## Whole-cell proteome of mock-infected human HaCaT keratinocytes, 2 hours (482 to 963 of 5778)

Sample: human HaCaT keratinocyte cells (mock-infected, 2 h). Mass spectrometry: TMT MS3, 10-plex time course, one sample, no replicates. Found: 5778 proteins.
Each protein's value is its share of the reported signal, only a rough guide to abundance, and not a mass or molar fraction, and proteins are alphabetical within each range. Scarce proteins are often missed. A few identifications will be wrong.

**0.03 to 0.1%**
gene,description
ABCF1,ATP-binding cassette sub-family F member 1
ABCF2,ATP-binding cassette sub-family F member 2
ACADM,"Medium-chain specific acyl-CoA dehydrogenase, mitochondrial"
ACADVL,"Very long-chain specific acyl-CoA dehydrogenase, mitochondrial"
ACAT1,"Acetyl-CoA acetyltransferase, mitochondrial"
ACO2,"Aconitate hydratase, mitochondrial"
ACTR2,Actin-related protein 2
ACTR3,Actin-related protein 3
AGPS,"Alkyldihydroxyacetonephosphate synthase, peroxisomal"
AHCTF1,Protein ELYS
AIMP1,Aminoacyl tRNA synthase complex-interacting multifunctional protein 1
AIMP2,Aminoacyl tRNA synthase complex-interacting multifunctional protein 2
AKAP13,A-kinase anchor protein 13
ALCAM,CD166 antigen
ALDH18A1,Delta-1-pyrroline-5-carboxylate synthase
ALDH3A2,Aldehyde dehydrogenase family 3 member A2
ALDH7A1,Alpha-aminoadipic semialdehyde dehydrogenase
ANKHD1,Ankyrin repeat and KH domain-containing protein 1
ANO1,Anoctamin-1
ANP32B,Acidic leucine-rich nuclear phosphoprotein 32 family member B
ANXA4,Annexin A4
ANXA5,Annexin A5
ANXA7,Annexin A7
AP2A1,AP-2 complex subunit alpha-1
AP3B1,AP-3 complex subunit beta-1
API5,Apoptosis inhibitor 5
ARHGDIA,Rho GDP-dissociation inhibitor 1
ARHGDIB,Rho GDP-dissociation inhibitor 2
ARPC1B,Actin-related protein 2/3 complex subunit 1B
ARPC3,Actin-related protein 2/3 complex subunit 3
ASCC3,Activating signal cointegrator 1 complex subunit 3
ASS1,Argininosuccinate synthase
ATAD2,ATPase family AAA domain-containing protein 2
ATAD3B,ATPase family AAA domain-containing protein 3B
ATL3,Atlastin-3
ATP1B3,Sodium/potassium-transporting ATPase subunit beta-3
ATP2A2,Sarcoplasmic/endoplasmic reticulum calcium ATPase 2
ATP5F1C,"ATP synthase F(1) complex subunit gamma, mitochondrial"
ATP5PO,"ATP synthase peripheral stalk subunit OSCP, mitochondrial"
BAIAP2,BAR/IMD domain-containing adapter protein 2
BAZ1B,Tyrosine-protein kinase BAZ1B
BOD1L1,Biorientation of chromosomes in cell division protein 1-like 1
BTF3L4,Transcription factor BTF3 homolog 4
BZW2,eIF5-mimic protein 1
CA2,Carbonic anhydrase 2
CALU,Calumenin
CAPG,Macrophage-capping protein
CAPN1,Calpain-1 catalytic subunit
CAPRIN1,Caprin-1
CAPZB,F-actin-capping protein subunit beta
CAT,Catalase
CAV1,Caveolin-1
CCN1,CCN family member 1
CD2AP,CD2-associated protein
CDC5L,Cell division cycle 5-like protein
CDC73,Parafibromin
CEBPZ,CCAAT/enhancer-binding protein zeta
CENPF,Centromere protein F
CEP55,Centrosomal protein of 55 kDa
CHD4,Chromodomain-helicase-DNA-binding protein 4
CIAPIN1,Anamorsin
CIP2A,Protein CIP2A
CKAP4,Cytoskeleton-associated protein 4
CLIC1,Chloride intracellular channel protein 1
CLPX,"ATP-dependent clpX-like chaperone, mitochondrial"
CLTB,Clathrin light chain B
CNN2,Calponin-2
CNN3,Calponin-3
CORO1C,Coronin-1C
COTL1,Coactosin-like protein
CPNE3,Copine-3
CS,"Citrate synthase, mitochondrial"
CTPS1,CTP synthase 1
CTR9,RNA polymerase-associated protein CTR9 homolog
CUL1,Cullin-1
CUL2,Cullin-2
CUL4B,Cullin-4B
CYFIP1,Cytoplasmic FMR1-interacting protein 1
DBNL,Drebrin-like protein
DCTN1,Dynactin subunit 1
DDX19B,ATP-dependent RNA helicase DDX19B
DDX24,ATP-dependent RNA helicase DDX24
DDX46,Probable ATP-dependent RNA helicase DDX46
DDX50,ATP-dependent RNA helicase DDX50
DIDO1,Death-inducer obliterator 1
DIS3,Exosome complex exonuclease RRP44
DLD,"Dihydrolipoyl dehydrogenase, mitochondrial"
DLG1,Disks large homolog 1
DNAJC13,DnaJ homolog subfamily C member 13
DNAJC7,DnaJ homolog subfamily C member 7
DNAJC8,DnaJ homolog subfamily C member 8
DNM1L,Dynamin-1-like protein
DNM2,Dynamin-2
DNTTIP2,Deoxynucleotidyltransferase terminal-interacting protein 2
DSG3,Desmoglein-3
DST,Dystonin
ECHS1,"Enoyl-CoA hydratase, mitochondrial"
ECPAS,Proteasome adapter and scaffold protein ECM29
EHD4,EH domain-containing protein 4
EIF3G,Eukaryotic translation initiation factor 3 subunit G
EIF3H,Eukaryotic translation initiation factor 3 subunit H
EIF4A1,Eukaryotic initiation factor 4A-I
EIF5,Eukaryotic translation initiation factor 5
EIF5A,Eukaryotic translation initiation factor 5A-1
ELAVL1,ELAV-like protein 1
EMD,Emerin
ERH,Enhancer of rudimentary homolog
ERP44,Endoplasmic reticulum resident protein 44
ESF1,ESF1 homolog
ETF1,Eukaryotic peptide chain release factor subunit 1
ETFA,"Electron transfer flavoprotein subunit alpha, mitochondrial"
ETFB,Electron transfer flavoprotein subunit beta
EXOSC10,Exosome complex component 10
FDPS,Farnesyl pyrophosphate synthase
FEN1,Flap endonuclease 1
FH,"Fumarate hydratase, mitochondrial"
FKBP3,Peptidyl-prolyl cis-trans isomerase FKBP3
FLII,Protein flightless-1 homolog
FTSJ3,pre-rRNA 2'-O-ribose RNA methyltransferase FTSJ3
G3BP1,Ras GTPase-activating protein-binding protein 1
GALNT2,Polypeptide N-acetylgalactosaminyltransferase 2
GANAB,Neutral alpha-glucosidase AB
GEMIN5,Gem-associated protein 5
GFM1,"Elongation factor G, mitochondrial"
GGCT,Gamma-glutamylcyclotransferase
GIGYF2,GRB10-interacting GYF protein 2
GLRX3,Glutaredoxin-3
GOLGB1,Golgin subfamily B member 1
GOT1,"Aspartate aminotransferase, cytoplasmic"
GSTO1,Glutathione S-transferase omega-1
GTF3C1,General transcription factor 3C polypeptide 1
H1-0,Histone H1.0
HADHB,"Trifunctional enzyme subunit beta, mitochondrial"
HCFC1,Host cell factor 1
HDAC2,Histone deacetylase 2
HEATR1,HEAT repeat-containing protein 1
HELLS,Lymphoid-specific helicase
HK2,Hexokinase-2
HMGA1,High mobility group protein HMG-I/HMG-Y
HMGCS1,"Hydroxymethylglutaryl-CoA synthase, cytoplasmic"
HMGN1,Non-histone chromosomal protein HMG-14
HMMR,Hyaluronan mediated motility receptor
HNRNPAB,Heterogeneous nuclear ribonucleoprotein A/B
HNRNPDL,Heterogeneous nuclear ribonucleoprotein D-like
HNRNPF,Heterogeneous nuclear ribonucleoprotein F
HSD17B10,3-hydroxyacyl-CoA dehydrogenase type-2
HSD17B4,Peroxisomal multifunctional enzyme type 2
HSDL2,Hydroxysteroid dehydrogenase-like protein 2
HTATIP2,Protein HTATIP2
HTATSF1,17S U2 SnRNP complex component HTATSF1
IARS2,"Isoleucine--tRNA ligase, mitochondrial"
IDE,Insulin-degrading enzyme
IMPDH2,Inosine-5'-monophosphate dehydrogenase 2
KIF2C,Kinesin-like protein KIF2C
KNL1,Outer kinetochore KNL1 complex subunit KNL1
KPNB1,Importin subunit beta-1
LARS1,"Leucine--tRNA ligase, cytoplasmic"
LGALS1,Galectin-1
LGALS3,Galectin-3
LIG1,DNA ligase 1
LONP1,"Lon protease homolog, mitochondrial"
LUC7L3,Luc7-like protein 3
LUZP1,Leucine zipper protein 1
LYAR,Cell growth-regulating nucleolar protein
MACROH2A1,Core histone macro-H2A.1
MAPK1,Mitogen-activated protein kinase 1
MAPRE1,Microtubule-associated protein RP/EB family member 1
MAT2A,S-adenosylmethionine synthase isoform type-2
MATR3,Matrin-3
MCM2,DNA replication licensing factor MCM2
MCM3,DNA replication licensing factor MCM3
MCM6,DNA replication licensing factor MCM6
METAP2,Methionine aminopeptidase 2
MPRIP,Myosin phosphatase Rho-interacting protein
MSH2,DNA mismatch repair protein Msh2
MSH6,DNA mismatch repair protein Msh6
MTDH,Protein LYRIC
MTREX,Exosome RNA helicase MTR4
MVP,Major vault protein
MYO18A,Unconventional myosin-XVIIIa
MYO6,Unconventional myosin-VI
NARS1,"Asparagine--tRNA ligase, cytoplasmic"
NCKAP1,Nck-associated protein 1
NIBAN1,Protein Niban 1
NIFK,MKI67 FHA domain-interacting nucleolar phosphoprotein
NIPBL,Nipped-B-like protein
NKRF,NF-kappa-B-repressing factor
NOP14,Nucleolar protein 14
NOP58,Nucleolar protein 58
NPEPPS,Puromycin-sensitive aminopeptidase
NQO1,NAD(P)H dehydrogenase [quinone] 1
NSF,Vesicle-fusing ATPase
NUCB1,Nucleobindin-1
NUF2,Kinetochore protein Nuf2
NUP205,Nuclear pore complex protein Nup205
NUP93,Nuclear pore complex protein Nup93
NUP98,Nuclear pore complex protein Nup98-Nup96
OAT,"Ornithine aminotransferase, mitochondrial"
OGDH,2-oxoglutarate dehydrogenase complex component E1
OGT,UDP-N-acetylglucosamine--peptide N-acetylglucosaminyltransferase 110 kDa subunit
OSBP,Oxysterol-binding protein 1
OXCT1,"Succinyl-CoA:3-ketoacid coenzyme A transferase 1, mitochondrial"
P4HA1,Prolyl 4-hydroxylase subunit alpha-1
PAK2,Serine/threonine-protein kinase PAK 2
PARK7,Parkinson disease protein 7
PBK,Lymphokine-activated killer T-cell-originated protein kinase
PDS5A,Sister chromatid cohesion protein PDS5 homolog A
PEBP1,Phosphatidylethanolamine-binding protein 1
PES1,Pescadillo homolog
PGM2,Phosphopentomutase
PHB1,Prohibitin 1
PICALM,Phosphatidylinositol-binding clathrin assembly protein
PITPNB,Phosphatidylinositol transfer protein beta isoform
PITRM1,"Presequence protease, mitochondrial"
PKP2,Plakophilin-2
POLA1,DNA polymerase alpha catalytic subunit
POLR1A,DNA-directed RNA polymerase I subunit RPA1
POLR2B,DNA-directed RNA polymerase II subunit RPB2
PPM1G,Protein phosphatase 1G
PPME1,Protein phosphatase methylesterase 1
PPP1R10,Serine/threonine-protein phosphatase 1 regulatory subunit 10
PRKCSH,Glucosidase 2 subunit beta
PRMT5,Protein arginine N-methyltransferase 5
PRPF40A,Pre-mRNA-processing factor 40 homolog A
PRRC2B,Protein PRRC2B
PSAP,Prosaposin
PSMA4,Proteasome subunit alpha type-4
PSMA5,Proteasome subunit alpha type-5
PSMB7,Proteasome subunit beta type-7
PSMC1,26S proteasome regulatory subunit 4
PSMC2,26S proteasome regulatory subunit 7
PSMC4,26S proteasome regulatory subunit 6B
PSMC5,26S proteasome regulatory subunit 8
PSMC6,26S proteasome regulatory subunit 10B
PSMD14,26S proteasome non-ATPase regulatory subunit 14
PSMD3,26S proteasome non-ATPase regulatory subunit 3
PSME2,Proteasome activator complex subunit 2
PUF60,Poly(U)-binding-splicing factor PUF60
RAB11B,Ras-related protein Rab-11B
RAB7A,Ras-related protein Rab-7a
RAB8A,Ras-related protein Rab-8A
RALY,RNA-binding protein Raly
RANBP1,Ran-specific GTPase-activating protein
RAP1B,Ras-related protein Rap-1b
RARS1,"Arginine--tRNA ligase, cytoplasmic"
RBM17,Splicing factor 45
RBM25,RNA-binding protein 25
RBM27,RNA-binding protein 27
RBM28,RNA-binding protein 28
RCC2,Protein RCC2
RFC2,Replication factor C subunit 2
RNF20,E3 ubiquitin-protein ligase BRE1A
RNPEP,Aminopeptidase B
RPAP3,RNA polymerase II-associated protein 3
RPL11,Large ribosomal subunit protein uL5
RPL14,Large ribosomal subunit protein eL14
RPL19,Large ribosomal subunit protein eL19
RPL23,Large ribosomal subunit protein uL14
RPL26,Large ribosomal subunit protein uL24
RPL28,Large ribosomal subunit protein eL28
RPL31,Large ribosomal subunit protein eL31
RPL34,Large ribosomal subunit protein eL34
RPL35,Large ribosomal subunit protein uL29
RPL36AL,Ribosomal protein eL42-like
RPL37A,Large ribosomal subunit protein eL43
RPS13,Small ribosomal subunit protein uS15
RPS20,Small ribosomal subunit protein uS10
RPS21,Small ribosomal subunit protein eS21
RPS23,Small ribosomal subunit protein uS12
RPS24,Small ribosomal subunit protein eS24
RPS4Y2,"Small ribosomal subunit protein eS4, Y isoform 2"
RPS5,Small ribosomal subunit protein uS7
RPS8,Small ribosomal subunit protein eS8
RRP1B,Ribosomal RNA processing protein 1 homolog B
RSL1D1,Ribosomal L1 domain-containing protein 1
RUVBL1,RuvB-like 1
S100A6,Protein S100-A6
SAE1,SUMO-activating enzyme subunit 1
SAMD9,Sterile alpha motif domain-containing protein 9
SARG,Specifically androgen-regulated gene protein
SARS1,"Serine--tRNA ligase, cytoplasmic"
SART3,"Spliceosome associated factor 3, U4/U6 recycling protein"
SBDS,Ribosome maturation protein SBDS
SDHA,"Succinate dehydrogenase [ubiquinone] flavoprotein subunit, mitochondrial"
SEC16A,Protein transport protein Sec16A
SEC23IP,SEC23-interacting protein
SEPTIN2,Septin-2
SERPINB6,Serpin B6
SF3A1,Splicing factor 3A subunit 1
SF3A3,Splicing factor 3A subunit 3
SH3GL1,Endophilin-A2
SHMT2,"Serine hydroxymethyltransferase, mitochondrial"
SHTN1,Shootin-1
SLC25A4,ADP/ATP translocase 1
SLTM,SAFB-like transcription modulator
SMARCA1,SWI/SNF-related matrix-associated actin-dependent regulator of chromatin subfamily A member 1
SMARCA4,SWI/SNF-related matrix-associated actin-dependent regulator of chromatin subfamily A member 4
SMARCC2,SWI/SNF complex subunit SMARCC2
SMCHD1,Structural maintenance of chromosomes flexible hinge domain-containing protein 1
SNRNP70,U1 small nuclear ribonucleoprotein 70 kDa
SNRPB,Small nuclear ribonucleoprotein-associated proteins B and B'
SNX1,Sorting nexin-1
SON,Protein SON
SPATS2L,SPATS2-like protein
SRP54,Signal recognition particle subunit SRP54
SRP68,Signal recognition particle subunit SRP68
SRP72,Signal recognition particle subunit SRP72
SRPRA,Signal recognition particle receptor subunit alpha
SRPRB,Signal recognition particle receptor subunit beta
SRRT,Serrate RNA effector molecule homolog
SRSF4,Serine/arginine-rich splicing factor 4
STAT1,Signal transducer and activator of transcription 1-alpha/beta
SUB1,Activated RNA polymerase II transcriptional coactivator p15
SYAP1,Synapse-associated protein 1
TBC1D2,TBC1 domain family member 2A
TGFBI,Transforming growth factor-beta-induced protein ig-h3
THOP1,Thimet oligopeptidase
TMPO,"Lamina-associated polypeptide 2, isoform alpha"
TOMM34,Mitochondrial import receptor subunit TOM34
TOR1AIP1,Torsin-1A-interacting protein 1
TPD52L2,Tumor protein D54
TPM1,Tropomyosin alpha-1 chain
TPX2,Targeting protein for Xklp2
TRIP12,E3 ubiquitin-protein ligase TRIP12
TRMT10C,tRNA methyltransferase 10 homolog C
TXN,Thioredoxin
TXNDC5,Thioredoxin domain-containing protein 5
U2SURP,U2 snRNP-associated SURP motif-containing protein
UBAP2L,Ubiquitin-associated protein 2-like
UBE2I,SUMO-conjugating enzyme UBC9
UFL1,E3 UFM1-protein ligase 1
UGGT1,UDP-glucose:glycoprotein glucosyltransferase 1
UGP2,UTP--glucose-1-phosphate uridylyltransferase
UMPS,Uridine 5'-monophosphate synthase
UNC45A,Protein unc-45 homolog A
USP10,Ubiquitin carboxyl-terminal hydrolase 10
USP9X,Ubiquitin carboxyl-terminal hydrolase 9X
UTP20,Small subunit processome component 20 homolog
VAPA,Vesicle-associated membrane protein-associated protein A
VARS1,Valine--tRNA ligase
VDAC3,Non-selective voltage-gated ion channel VDAC3
VPS35,Vacuolar protein sorting-associated protein 35
VPS4B,Vacuolar protein sorting-associated protein 4B
WDHD1,WD repeat and HMG-box DNA-binding protein 1
WDR1,WD repeat-containing protein 1
WDR3,WD repeat-containing protein 3
XPO5,Exportin-5
YBX3,Y-box-binding protein 3
YLPM1,YLP motif-containing protein 1
YTHDF2,YTH domain-containing family protein 2
YWHAG,14-3-3 protein gamma
YWHAH,14-3-3 protein eta
YWHAQ,14-3-3 protein theta
ZC3H11A,Zinc finger CCCH domain-containing protein 11A
ZC3H14,Zinc finger CCCH domain-containing protein 14
ZFR,Zinc finger RNA-binding protein
ZNF638,Zinc finger protein 638

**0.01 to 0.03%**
gene,description
ACOT7,Cytosolic acyl coenzyme A thioester hydrolase
AFAP1L2,Actin filament-associated protein 1-like 2
AKR1B1,Aldo-keto reductase family 1 member B1
ALDOC,Fructose-bisphosphate aldolase C
ANP32A,Acidic leucine-rich nuclear phosphoprotein 32 family member A
ARHGAP29,Rho GTPase-activating protein 29
ATP6V1E1,V-type proton ATPase subunit E 1
ATRX,Transcriptional regulator ATRX
ATXN2L,Ataxin-2-like protein
BAZ1A,Bromodomain adjacent to zinc finger domain protein 1A
BCAR1,Breast cancer anti-estrogen resistance protein 1
BUB3,Mitotic checkpoint protein BUB3
C19orf53,Leydig cell tumor 10 kDa protein homolog
CAB39,Calcium-binding protein 39
CAPNS1,Calpain small subunit 1
CBX5,Chromobox protein homolog 5
CCAR1,Cell division cycle and apoptosis regulator protein 1
CD109,CD109 antigen
CGN,Cingulin
COG4,Conserved oligomeric Golgi complex subunit 4
COPS4,COP9 signalosome complex subunit 4
COX4I1,"Cytochrome c oxidase subunit 4 isoform 1, mitochondrial"
COX6C,Cytochrome c oxidase subunit 6C
CPSF6,Cleavage and polyadenylation specificity factor subunit 6
CRABP2,Cellular retinoic acid-binding protein 2
CRIP1,Cysteine-rich protein 1
DDOST,Dolichyl-diphosphooligosaccharide--protein glycosyltransferase 48 kDa subunit
DDX23,Probable ATP-dependent RNA helicase DDX23
DHX38,Pre-mRNA-splicing factor ATP-dependent RNA helicase PRP16
DHX8,ATP-dependent RNA helicase DHX8
DPYSL2,Dihydropyrimidinase-related protein 2
DSG2,Desmoglein-2
DYNC1I2,Cytoplasmic dynein 1 intermediate chain 2
DYNC1LI1,Cytoplasmic dynein 1 light intermediate chain 1
EHD1,EH domain-containing protein 1
EIF3E,Eukaryotic translation initiation factor 3 subunit E
EIF3J,Eukaryotic translation initiation factor 3 subunit J
ENAH,Protein enabled homolog
EPS15,Epidermal growth factor receptor substrate 15
FAM83H,Protein FAM83H
FANCI,Fanconi anemia group I protein
FKBP15,FK506-binding protein 15
GPHN,Gephyrin
GSS,Glutathione synthetase
GTF2F2,General transcription factor IIF subunit 2
HGS,Hepatocyte growth factor-regulated tyrosine kinase substrate
HMGB2,High mobility group protein B2
ITPA,Inosine triphosphate pyrophosphatase
KDM2A,Lysine-specific demethylase 2A
KIF23,Kinesin-like protein KIF23
LAP3,Cytosol aminopeptidase
LETM1,Mitochondrial proton/calcium exchanger protein
LMO7,LIM domain only protein 7
LUC7L2,Putative RNA-binding protein Luc7-like 2
MIA3,Transport and Golgi organization protein 1 homolog
MRPL39,Large ribosomal subunit protein mL39
MRTO4,mRNA turnover protein 4 homolog
NCAPD2,Condensin complex subunit 1
NDC80,Kinetochore protein NDC80 homolog
NEMF,Ribosome quality control complex subunit NEMF
NHLRC2,NHL repeat-containing protein 2
NIT2,Omega-amidase NIT2
NOB1,RNA-binding protein NOB1
NOC3L,Nucleolar complex protein 3 homolog
NOL11,Nucleolar protein 11
NOL8,Nucleolar protein 8
NSFL1C,NSFL1 cofactor p47
NT5DC1,5'-nucleotidase domain-containing protein 1
NUDT21,Cleavage and polyadenylation specificity factor subunit 5
NUDT5,ADP-sugar pyrophosphatase
NUP133,Nuclear pore complex protein Nup133
OPTN,Optineurin
PCBP3,Poly(rC)-binding protein 3
PCMT1,Protein-L-isoaspartate(D-aspartate) O-methyltransferase
PFDN6,Prefoldin subunit 6
PLIN3,Perilipin-3
POP1,Ribonucleases P/MRP protein subunit POP1
PPIE,Peptidyl-prolyl cis-trans isomerase E
PPIF,"Peptidyl-prolyl cis-trans isomerase F, mitochondrial"
PRDX4,Peroxiredoxin-4
PREP,Prolyl endopeptidase
PRP4K,Serine/threonine-protein kinase PRP4 homolog
PSMD13,26S proteasome non-ATPase regulatory subunit 13
PTK2B,Protein-tyrosine kinase 2-beta
RAB3GAP2,Rab3 GTPase-activating protein non-catalytic subunit
RACGAP1,Rac GTPase-activating protein 1
RB1,Retinoblastoma-associated protein
RBBP6,E3 ubiquitin-protein ligase RBBP6
RBM4,RNA-binding protein 4
RHOC,Rho-related GTP-binding protein RhoC
RNF40,E3 ubiquitin-protein ligase BRE1B
RNH1,Ribonuclease inhibitor
RPN2,Dolichyl-diphosphooligosaccharide--protein glycosyltransferase subunit 2
RTRAF,"RNA transcription, translation and transport factor protein"
S100A13,Protein S100-A13
SAFB,Scaffold attachment factor B1
SAFB2,Scaffold attachment factor B2
SART1,U4/U6.U5 tri-snRNP-associated protein 1
SCYL2,SCY1-like protein 2
SMARCA5,SWI/SNF-related matrix-associated actin-dependent regulator of chromatin subfamily A member 5
SNX6,Sorting nexin-6
SRSF1,Serine/arginine-rich splicing factor 1
STAT3,Signal transducer and activator of transcription 3
STAU1,Double-stranded RNA-binding protein Staufen homolog 1
STK24,Serine/threonine-protein kinase 24
SUGT1,Protein SGT1 homolog
SYMPK,Symplekin
TACSTD2,Tumor-associated calcium signal transducer 2
TAX1BP1,Tax1-binding protein 1
TBCA,Tubulin-specific chaperone A
TECR,Very-long-chain enoyl-CoA reductase
TMOD3,Tropomodulin-3
TRMT6,tRNA (adenine(58)-N(1))-methyltransferase non-catalytic subunit TRM6
TUBA1C,Tubulin alpha-1C chain
TXNL1,Thioredoxin-like protein 1
UBE2V1,Ubiquitin-conjugating enzyme E2 variant 1
UQCRB,Cytochrome b-c1 complex subunit 7
USO1,General vesicular transport factor p115
USP14,Ubiquitin carboxyl-terminal hydrolase 14
USP5,Ubiquitin carboxyl-terminal hydrolase 5
USP8,Ubiquitin carboxyl-terminal hydrolase 8
XRN2,5'-3' exoribonuclease 2
YBX1,Y-box-binding protein 1
ZW10,Centromere/kinetochore protein zw10 homolog
ZYX,Zyxin